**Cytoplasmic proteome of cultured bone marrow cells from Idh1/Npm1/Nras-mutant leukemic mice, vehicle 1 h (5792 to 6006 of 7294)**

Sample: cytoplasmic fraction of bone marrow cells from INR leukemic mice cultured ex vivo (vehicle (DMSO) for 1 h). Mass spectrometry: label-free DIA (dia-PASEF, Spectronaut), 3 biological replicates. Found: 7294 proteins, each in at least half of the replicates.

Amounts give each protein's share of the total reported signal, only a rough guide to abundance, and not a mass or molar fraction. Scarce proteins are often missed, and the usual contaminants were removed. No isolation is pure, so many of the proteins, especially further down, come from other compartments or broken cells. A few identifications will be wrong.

rank	gene	protein_name	share (ppm)	usual_location
5792	Prkch	Protein kinase C eta type	4.6	cytoplasm
5793	Zfp26	Zinc finger protein 26	4.6	nucleus
5794	P4ha1	Prolyl 4-hydroxylase subunit alpha-1	4.6	endoplasmic reticulum
5795	Rnase6	Ribonuclease K6	4.6	secreted and lysosome
5796	Snapc5	snRNA-activating protein complex subunit 5	4.5	nucleus
5797	Ess2	Splicing factor ESS-2 homolog	4.5	nucleus
5798	Sypl1	Synaptophysin-like protein 1	4.5	cytoplasmic vesicle membrane and melanosome
5799	Selp	P-selectin	4.5	cell membrane
5800	Cep350	Centrosome-associated protein 350	4.5	cytoplasm and cytoskeleton
5801	Cyb5a	Cytochrome b5	4.5	endoplasmic reticulum and microsome membrane
5802	Trmo	tRNA (adenine(37)-N6)-methyltransferase	4.5	
5803	Spice1	Spindle and centriole-associated protein 1	4.5	cytoplasm and cytoskeleton
5804	Als2	Alsin	4.5	
5805	Ldah	Lipid droplet-associated hydrolase	4.5	lipid droplet and endoplasmic reticulum
5806	Cenpq	Centromere protein Q	4.5	nucleus and chromosome
5807	Taf1b	TATA box-binding protein-associated factor RNA polymerase I subunit B	4.5	nucleus and nucleolus
5808	Lnx2	Ligand of Numb protein X 2	4.5	
5809	Top3a	DNA topoisomerase 3-alpha	4.5	mitochondrion
5810	Fancg	Fanconi anemia group G protein homolog	4.5	nucleus
5811	Rfx2	DNA-binding protein RFX2	4.5	nucleus and cytoplasm
5812	E2f3	Transcription factor E2F3	4.5	nucleus
5813	Tmem168	Transmembrane protein 168	4.5	nucleus
5814	Micu1	Calcium uptake protein 1, mitochondrial	4.5	mitochondrion
5815	Ca1	Carbonic anhydrase 1	4.5	cytoplasm
5816	Cebpe	CCAAT/enhancer-binding protein epsilon	4.5	nucleus
5817	Enpp4	Bis(5'-adenosyl)-triphosphatase enpp4	4.5	cell membrane
5818	Cmc2	COX assembly mitochondrial protein 2 homolog	4.5	mitochondrion
5819	Acsl5	Long-chain-fatty-acid--CoA ligase 5	4.4	mitochondrion and endoplasmic reticulum
5820	H2-Q8	H-2 class I histocompatibility antigen, Q8 alpha chain	4.4	membrane
5821	Nsdhl	Sterol-4-alpha-carboxylate 3-dehydrogenase, decarboxylating	4.4	endoplasmic reticulum and lipid droplet
5822	Usp45	Ubiquitin carboxyl-terminal hydrolase 45	4.4	photoreceptor inner segment and cytoplasm
5823	Polm	DNA-directed DNA/RNA polymerase mu	4.4	nucleus
5824	Bcl2l13	Bcl-2-like protein 13	4.4	mitochondrion
5825	Q9D2X8	Uncharacterized protein C8orf76 homolog	4.4	
5826	Fam120b	Constitutive coactivator of peroxisome proliferator-activated receptor gamma	4.4	nucleus
5827	Map1lc3a	Microtubule-associated protein 1 light chain 3 alpha	4.4	endomembrane system and cytoplasmic vesicle
5828	Lig4	DNA ligase 4	4.4	nucleus
5829	Tfcp2	Alpha-globin transcription factor CP2	4.4	nucleus
5830	Unc93b1	Protein unc-93 homolog B1	4.4	endoplasmic reticulum and endosome
5831	Pias1	E3 SUMO-protein ligase PIAS1	4.4	nucleus and pml body
5832	Ncoa4	Nuclear receptor coactivator 4	4.4	cytoplasmic vesicle and autophagosome
5833	Gba2	Non-lysosomal glucosylceramidase	4.4	endoplasmic reticulum and Golgi
5834	Asb3	Ankyrin repeat and SOCS box protein 3	4.4	cytoplasm
5835	Hpgds	Hematopoietic prostaglandin D synthase	4.4	cytoplasm
5836	Kmt2b	Histone-lysine N-methyltransferase 2B	4.4	nucleus
5837	Arl5c	ADP-ribosylation factor-like protein 5C	4.4	
5838	Atg9a	Autophagy-related protein 9A	4.4	preautophagosomal structure membrane and cytoplasmic vesicle
5839	Poglut2	Protein O-glucosyltransferase 2	4.4	endoplasmic reticulum
5840	Foxred2	FAD-dependent oxidoreductase domain-containing protein 2	4.4	endoplasmic reticulum
5841	Pex6	Peroxisomal ATPase PEX6	4.4	cytoplasm and cytosol
5842	Psmc3ip	Homologous-pairing protein 2 homolog	4.4	nucleus
5843	Ndufs8	NADH dehydrogenase [ubiquinone] iron-sulfur protein 8, mitochondrial	4.4	mitochondrion
5844	Ak3	GTP:AMP phosphotransferase AK3, mitochondrial	4.4	mitochondrion
5845	Fbxl19	F-box/LRR-repeat protein 19	4.4	
5846	Hsf4	Heat shock factor protein 4	4.4	nucleus
5847	Emilin2	EMILIN-2	4.3	secreted and extracellular space
5848	Bpnt2	Golgi-resident adenosine 3',5'-bisphosphate 3'-phosphatase	4.3	Golgi
5849	Mad2l2	Mitotic spindle assembly checkpoint protein MAD2B	4.3	nucleus and cytoplasm
5850	Ndufa2	NADH dehydrogenase [ubiquinone] 1 alpha subcomplex subunit 2	4.3	mitochondrion
5851	Cavin2	Caveolae-associated protein 2	4.3	cytoplasm and cytosol
5852	Zc3h3	Zinc finger CCCH domain-containing protein 3	4.3	nucleus
5853	Ndufb10	NADH dehydrogenase [ubiquinone] 1 beta subcomplex subunit 10	4.3	mitochondrion
5854	Rhob	Rho-related GTP-binding protein RhoB	4.3	late endosome membrane and cell membrane
5855	Mcrip2	MAPK regulated corepressor interacting protein 2	4.3	cytoplasm and stress granule
5856	Dusp26	Dual specificity protein phosphatase 26	4.3	cytoplasm and nucleus
5857	Sppl2a	Signal peptide peptidase-like 2A	4.3	late endosome membrane and lysosome
5858	Golga5	Golgin subfamily A member 5	4.3	Golgi
5859	Gid4	Glucose-induced degradation protein 4 homolog	4.3	
5860	Socs6	Suppressor of cytokine signaling 6	4.3	
5861	Zfp120	Zinc finger protein 120	4.3	nucleus
5862	Mlx	Max-like protein X	4.3	cytoplasm and nucleus
5863	Tcf4	Transcription factor 4	4.3	nucleus
5864	Fpgs	Folylpolyglutamate synthase, mitochondrial	4.3	mitochondrion and cytoplasm
5865	Prelp	Prolargin	4.3	secreted and extracellular space
5866	Topors	E3 ubiquitin-protein ligase Topors	4.3	nucleus and pml body
5867	Pwwp2b	PWWP domain-containing protein 2B	4.3	nucleus
5868	Cd63	CD63 antigen	4.3	cell membrane and lysosome
5869	Lats2	Serine/threonine-protein kinase LATS2	4.3	cytoplasm and cytoskeleton
5870	Rassf1	Ras association domain-containing protein 1	4.3	cytoplasm and cytoskeleton
5871	Sh3bp5	SH3 domain-binding protein 5	4.3	cytoplasmic vesicle membrane and mitochondrion
5872	Tmf1	TATA element modulatory factor	4.3	cytoplasm and nucleus
5873	Afap1l1	Actin filament-associated protein 1-like 1	4.3	cytoplasm and cell projection
5874	Isca2	Iron-sulfur cluster assembly 2 homolog, mitochondrial	4.3	mitochondrion
5875	Kgd4	Alpha-ketoglutarate dehydrogenase component 4	4.3	mitochondrion
5876	Tab3	TGF-beta-activated kinase 1 and MAP3K7-binding protein 3	4.3	
5877	Gpatch2	G patch domain-containing protein 2	4.3	nucleus and nucleolus
5878	Arhgap24	Rho GTPase-activating protein 24	4.3	cytoplasm and cytoskeleton
5879	Hvcn1	Voltage-gated hydrogen channel 1	4.3	cell membrane and apical cell membrane
5880	Rab3ip	Rab-3A-interacting protein	4.2	cytoplasm and nucleus
5881	Q3TEI4	Uncharacterized protein C15orf39 homolog	4.2	
5882	Skp2	S-phase kinase-associated protein 2	4.2	cytoplasm and nucleus
5883	Knop1	Lysine-rich nucleolar protein 1	4.2	nucleus and nucleolus
5884	Nudt7	Peroxisomal coenzyme A diphosphatase NUDT7	4.2	peroxisome
5885	Fbxw5	F-box/WD repeat-containing protein 5	4.2	cytoplasm
5886	Pip4p1	Type 1 phosphatidylinositol 4,5-bisphosphate 4-phosphatase	4.2	late endosome membrane and lysosome
5887	Ace	Angiotensin-converting enzyme	4.2	cell membrane and cytoplasm
5888	Znf687	Zinc finger protein 687	4.2	cytoplasm and nucleus
5889	Spryd7	SPRY domain-containing protein 7	4.2	
5890	Unkl	Putative E3 ubiquitin-protein ligase UNKL	4.2	cytoplasm and nucleus
5891	Znf655	Zinc finger protein 655	4.2	nucleus
5892	Dab2	Disabled homolog 2	4.2	cytoplasmic vesicle and clathrin-coated vesicle membrane
5893	Dgkq	Diacylglycerol kinase theta	4.2	cytoplasm and cytosol
5894	Erlin2	Erlin-2	4.2	endoplasmic reticulum
5895	E2f2	Transcription factor E2F2	4.2	nucleus
5896	Rnpepl1	Aminopeptidase RNPEPL1	4.2	
5897	Tyw3	tRNA wybutosine-synthesizing protein 3 homolog	4.2	
5898	Daglb	Diacylglycerol lipase-beta	4.2	cell membrane
5899	Swsap1	ATPase SWSAP1	4.2	nucleus
5900	Klhl20	Kelch-like protein 20	4.2	cytoplasm and perinuclear region
5901	Znf609	Zinc finger protein 609	4.2	nucleus
5902	Hlcs	Biotin--protein ligase	4.2	cytoplasm and mitochondrion
5903	Ubxn4	UBX domain-containing protein 4	4.2	endoplasmic reticulum and nucleus
5904	Hccs	Holocytochrome c-type synthase	4.2	mitochondrion and membrane
5905	Dgcr6	Protein DGCR6	4.2	
5906	Nefh	Neurofilament heavy polypeptide	4.2	cytoplasm and cytoskeleton
5907	Camkmt	Calmodulin-lysine N-methyltransferase	4.2	cytoplasm and nucleus
5908	Marchf7	E3 ubiquitin-protein ligase MARCHF7	4.2	cytoplasm
5909	Srr	Serine racemase	4.2	
5910	Selenom	Selenoprotein M	4.2	cytoplasm and perinuclear region
5911	Senp8	Sentrin-specific protease 8	4.1	
5912	Ctse	Cathepsin E	4.1	endosome
5913	Arhgap21	Rho GTPase-activating protein 21	4.1	Golgi and cell junction
5914	Usp11	Ubiquitin carboxyl-terminal hydrolase 11	4.1	nucleus and cytoplasm
5915	Arl6ip1	ADP-ribosylation factor-like protein 6-interacting protein 1	4.1	endomembrane system and endoplasmic reticulum
5916	Haspin	Serine/threonine-protein kinase haspin	4.1	nucleus and chromosome
5917	Clec16a	Protein CLEC16A	4.1	endosome membrane and lysosome
5918	Rint1	RAD50-interacting protein 1	4.1	cytoplasm and endoplasmic reticulum
5919	Klf16	Krueppel-like factor 16	4.1	nucleus
5920	Med31	Mediator of RNA polymerase II transcription subunit 31	4.1	nucleus
5921	Galnt2	Polypeptide N-acetylgalactosaminyltransferase 2	4.1	Golgi and secreted
5922	Tor3a	Torsin-3A	4.1	cytoplasm and endoplasmic reticulum
5923	Chd9	Chromodomain-helicase-DNA-binding protein 9	4.1	cytoplasm and nucleus
5924	Fahd2a	Oxaloacetate tautomerase Fahd2a, mitochondrial	4.1	mitochondrion
5925	Mtif2	Translation initiation factor IF-2, mitochondrial	4.1	mitochondrion
5926	Znf263	Zinc finger protein 263	4.1	nucleus
5927	Cpeb4	Cytoplasmic polyadenylation element-binding protein 4	4.1	cytoplasm and cell projection
5928	Emc3	ER membrane protein complex subunit 3	4.1	endoplasmic reticulum
5929	Rnd3	Rho-related GTP-binding protein RhoE	4.1	Golgi
5930	Plgrkt	Plasminogen receptor (KT)	4.1	cell membrane
5931	Mb	Myoglobin	4.1	cytoplasm and sarcoplasm
5932	Tasor	Protein TASOR	4.1	nucleus and chromosome
5933	Rlig1	RNA ligase 1	4.1	
5934	Aaas	Aladin	4.1	nucleus and nuclear pore complex
5935	Bahd1	Bromo adjacent homology domain-containing 1 protein	4.1	nucleus and chromosome
5936	Tns1	Tensin-1	4.1	cell surface and cell junction
5937	Mettl4	N(6)-adenine-specific methyltransferase METTL4	4.1	nucleus
5938	Lyrm4	LYR motif-containing protein 4	4.1	mitochondrion and nucleus
5939	Cnksr3	Connector enhancer of kinase suppressor of ras 3	4.1	cytoplasm and apical cell membrane
5940	Grk3	G protein-coupled receptor kinase 3	4.1	postsynapse and presynapse
5941	Ndrg2	Protein NDRG2	4.1	cytoplasm and perinuclear region
5942	Mtch2	Mitochondrial carrier homolog 2	4.1	mitochondrion
5943	Siva1	Apoptosis regulatory protein Siva	4.1	cytoplasm and nucleus
5944	Trmt13	tRNA:m(4)X modification enzyme TRM13 homolog	4	
5945	Cdca2	Cell division cycle-associated protein 2	4	nucleus
5946	Traf5	TNF receptor-associated factor 5	4	cytoplasm and cytosol
5947	Dhx32	Putative pre-mRNA-splicing factor ATP-dependent RNA helicase DHX32	4	nucleus and mitochondrion
5948	Dnase1l1	Deoxyribonuclease-1-like 1	4	endoplasmic reticulum
5949	Mthfr	Methylenetetrahydrofolate reductase (NADPH)	4	
5950	Znf768	Zinc finger protein 768	4	nucleus and chromosome
5951	Crebbp	Histone lysine acetyltransferase CREBBP	4	cytoplasm and nucleus
5952	Eya1	Protein phosphatase EYA1	4	cytoplasm and nucleus
5953	Yif1b	Protein YIF1B	4	endoplasmic reticulum and Golgi
5954	Fbxo5	F-box only protein 5	4	nucleus and cytoplasm
5955	Abca7	ATP-binding cassette sub-family A member 7	4	cell membrane and Golgi
5956	Pecam1	Platelet endothelial cell adhesion molecule	4	cell membrane and membrane raft
5957	Hsd17b8	(3R)-3-hydroxyacyl-CoA dehydrogenase	4	mitochondrion
5958	Wdr47	WD repeat-containing protein 47	4	cytoplasm and cytoskeleton
5959	Tecr	Very-long-chain enoyl-CoA reductase	4	endoplasmic reticulum
5960	Tnks	Poly [ADP-ribose] polymerase tankyrase-1	4	cytoplasm and Golgi
5961	Zbtb1	Zinc finger and BTB domain-containing protein 1	4	nucleus and nucleoplasm
5962	Gtf2ird2	General transcription factor II-I repeat domain-containing protein 2	4	nucleus
5963	Coa6	Cytochrome c oxidase assembly factor 6 homolog	4	mitochondrion
5964	Armcx3	Armadillo repeat-containing X-linked protein 3	4	mitochondrion and cytoplasm
5965	Znf771	Zinc finger protein 771	4	nucleus
5966	Ppp1r13l	RelA-associated inhibitor	4	cytoplasm and nucleus
5967	Ccne1	G1/S-specific cyclin-E1	4	nucleus
5968	Fpgt	Fucose-1-phosphate guanylyltransferase	4	cytoplasm
5969	Nudt15	Nucleotide triphosphate diphosphatase NUDT15	4	
5970	Stx3	Syntaxin-3	4	membrane and photoreceptor inner segment
5971	Fbxl17	F-box/LRR-repeat protein 17	3.9	cytoplasm and nucleus
5972	Cdk20	Cyclin-dependent kinase 20	3.9	nucleus and cytoplasm
5973	Snx24	Sorting nexin-24	3.9	cytoplasmic vesicle membrane
5974	Ndufb6	NADH dehydrogenase [ubiquinone] 1 beta subcomplex subunit 6	3.9	mitochondrion
5975	Mmut	Methylmalonyl-CoA mutase, mitochondrial	3.9	mitochondrion and cytoplasm
5976	Ss18l2	SS18-like protein 2	3.9	
5977	Nostrin	Nostrin	3.9	cell membrane and cytoplasmic vesicle
5978	Cfap298	Cilia- and flagella-associated protein 298	3.9	cytoplasm and cytoskeleton
5979	Pim1	Serine/threonine-protein kinase pim-1	3.9	cytoplasm and nucleus
5980	Ipmk	Inositol polyphosphate multikinase	3.9	nucleus
5981	Serpinb2	Plasminogen activator inhibitor 2, macrophage	3.9	cytoplasm and secreted
5982	Msl2	E3 ubiquitin-protein ligase MSL2	3.9	nucleus and chromosome
5983	Ctso	Cathepsin O	3.9	lysosome
5984	Pigs	GPI-anchor transamidase component PIGS	3.9	endoplasmic reticulum
5985	Med26	Mediator of RNA polymerase II transcription subunit 26	3.9	nucleus
5986	Ctdsp1	Carboxy-terminal domain RNA polymerase II polypeptide A small phosphatase 1	3.9	nucleus
5987	Msl3	MSL complex subunit 3	3.9	nucleus
5988	Slc66a3	Solute carrier family 66 member 3	3.9	membrane
5989	Bhlhe40	Class E basic helix-loop-helix protein 40	3.9	cytoplasm and nucleus
5990	Hdc	Histidine decarboxylase	3.9	
5991	Lman2l	VIP36-like protein	3.9	endoplasmic reticulum and Golgi
5992	Poglut1	Protein O-glucosyltransferase 1	3.9	endoplasmic reticulum
5993	Actmap	Actin maturation protease	3.9	cytoplasm
5994	Depdc1b	DEP domain-containing protein 1B	3.9	
5995	Pdik1l	Serine/threonine-protein kinase PDIK1L	3.9	nucleus
5996	Rdh11	Retinol dehydrogenase 11	3.9	endoplasmic reticulum
5997	Stau2	Double-stranded RNA-binding protein Staufen homolog 2	3.9	cytoplasm and nucleus
5998	Ndufab1	Acyl carrier protein, mitochondrial	3.9	mitochondrion
5999	Alg8	Dolichyl pyrophosphate Glc1Man9GlcNAc2 alpha-1,3-glucosyltransferase	3.9	endoplasmic reticulum
6000	Mical3	[F-actin]-monooxygenase MICAL3	3.9	cytoplasm and cell cortex
6001	Mastl	Serine/threonine-protein kinase greatwall	3.9	cytoplasm and cytoskeleton
6002	Gpatch2l	G patch domain-containing protein 2-like	3.8	
6003	Cdipt	CDP-diacylglycerol--inositol 3-phosphatidyltransferase	3.8	endoplasmic reticulum and cell membrane
6004	Erlin1	Erlin-1	3.8	endoplasmic reticulum
6005	Cep78	Centrosomal protein of 78 kDa	3.8	cytoplasm and cytoskeleton
6006	Tmem63a	Mechanosensitive cation channel TMEM63A	3.8	lysosome and early endosome membrane